## I79_001650 (Ras-related C3 botulinum toxin substrate 1), Cricetulus griseus

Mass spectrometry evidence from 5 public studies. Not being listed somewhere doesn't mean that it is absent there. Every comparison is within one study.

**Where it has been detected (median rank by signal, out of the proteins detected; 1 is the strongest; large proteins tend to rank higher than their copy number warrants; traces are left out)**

- CHO-K1 cells	rank 320 of 4400 (3 studies, 280 to 920)
- CHO-K1GS cells	rank 690 of 4700 (1 study)

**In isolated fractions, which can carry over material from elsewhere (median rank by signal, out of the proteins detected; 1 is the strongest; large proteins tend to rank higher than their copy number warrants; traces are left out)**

- CHO cells, subcellular fractions pooled	rank 160 of 4600 (1 study)
- CHO cells, culture medium	rank 240 of 1400 (1 study)